**Trappc13 (Trafficking protein particle complex subunit 13) in Rattus norvegicus [Q5M887]**

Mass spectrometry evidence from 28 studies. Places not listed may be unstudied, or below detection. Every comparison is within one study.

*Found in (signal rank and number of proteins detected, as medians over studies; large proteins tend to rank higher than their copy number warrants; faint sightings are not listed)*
- cultured neuronal cells [no. 730 of 6300 (1 study)]
- glomerulus [no. 860 of 6200 (1 study)]
- kidney tubules [no. 2100 of 5900 (1 study)]
- frontal cortex [no. 2500 of 6700 (1 study)]
- brain [no. 2000 of 3900 (3 studies, 2000 to 5100)]
- lung [no. 2800 of 6400 (2 studies, 1800 to 3900)]
- lateral septum [no. 2200 of 3800 (1 study)]
- testis [no. 2400 of 4200 (2 studies, 1700 to 3000)]
- NR8383 cells [no. 2800 of 6000 (1 study)]
- spinal cord [no. 3000 of 6200 (3 studies, 2400 to 3600)]
- hippocampus [no. 3200 of 6400 (4 studies, 2800 to 3400)]
- heart [no. 3300 of 6500 (2 studies, 3300 to 3400)]
- neurointermediate lobe of pituitary [no. 3600 of 7400 (2 studies, 3300 to 3800)]
- right atrium [no. 3200 of 5700 (1 study)]
- left atrium [no. 3300 of 5600 (1 study)]
- bone marrow mesenchymal stromal cells [no. 3800 of 7300 (1 study)]
- R28 cells [no. 2900 of 4200 (1 study)]
- right ventricle [no. 3300 of 5300 (1 study)]
- INS-1E cells [no. 4800 of 10000 (1 study)]
- kidney [no. 3800 of 6200 (4 studies, 2000 to 4500)]
- heart primordium [no. 4600 of 7200 (1 study)]
- primitive heart tube [no. 4700 of 7100 (1 study)]

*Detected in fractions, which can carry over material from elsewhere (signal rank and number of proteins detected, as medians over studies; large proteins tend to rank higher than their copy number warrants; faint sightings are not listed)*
- brain, synaptic vesicles [no. 340 of 2300 (2 studies, 320 to 360)]

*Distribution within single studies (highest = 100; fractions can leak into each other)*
- fractions of INS-1E cells: cytoplasm 100, whole 36, membranes 28, nucleus 7

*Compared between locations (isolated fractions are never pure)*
- synaptic vesicle fraction vs synaptosome fraction — Rattus norvegicus brain — quantified only in Synaptic vesicles (n=3)
- cytoplasm vs total lysate — Rattus norvegicus INS-1E cells — 2x higher (n=3)
- membrane fraction vs total lysate — Rattus norvegicus INS-1E cells — 1.6x lower (n=3)
- nucleus vs total lysate — Rattus norvegicus INS-1E cells — 4.8x lower (n=3)
- tubules vs glomeruli, after ex vivo perifusion — Rattus norvegicus — 4.5x lower (n=3)